# Caenorhabditis elegans spr-2 Suppressor of presenilin-2 [Q18240]

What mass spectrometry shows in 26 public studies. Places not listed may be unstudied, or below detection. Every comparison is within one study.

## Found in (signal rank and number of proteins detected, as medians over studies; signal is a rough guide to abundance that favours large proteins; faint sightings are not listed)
embryo | no. 560 of 1900 (1 study)
whole organism | no. 1300 of 4100 (6 studies, 610 to 2100)
gonad | no. 1300 of 2700 (1 study)
whole animal | no. 1800 of 5000 (3 studies, 990 to 3100)
whole worm | no. 970 of 1400 (1 study)
whole body | no. 2000 of 5100 (8 studies, middle half 1400 to 2100)
young adult | no. 2200 of 5200 (2 studies, 1600 to 2700)
L4 larva | no. 2900 of 6000 (1 study)

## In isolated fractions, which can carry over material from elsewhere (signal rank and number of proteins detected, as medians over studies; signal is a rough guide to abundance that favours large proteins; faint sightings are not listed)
whole-animal lysate, soluble fraction | no. 900 of 4000 (1 study)

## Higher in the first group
single whole adult Caenorhabditis elegans worms; adult day 10 vs adult day 5: 1.8x (n=10)
whole L1 larvae of Caenorhabditis elegans (wild type N2); UV-B (60 mJ/cm2, 6 h) vs mock treatment: 1.8x (n=5)
whole L1 larvae of Caenorhabditis elegans lin-52(n771) mutants; UV-B (60 mJ/cm2, 6 h) vs mock treatment: 2x (n=5)
whole adult C. elegans worms; day 5 vs day 1 of adulthood, wild type: 1.8x (n=4)
whole adult C. elegans worms; day 15 vs day 1 of adulthood, wild type: 2.2x (n=4)
whole adult Caenorhabditis elegans worms fed E. coli HT115; adult day 12 vs adult day 2, both control RNAi: 1.5x (n=5)

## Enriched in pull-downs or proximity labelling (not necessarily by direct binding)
GFP-Trap pull-downs from Caenorhabditis elegans; GCN-1 pull-down vs N2 control: 12x (n=3)

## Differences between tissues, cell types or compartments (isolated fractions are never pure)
Caenorhabditis elegans; gonad vs intestine, tissue pooled from five worms: 6x higher (n=4)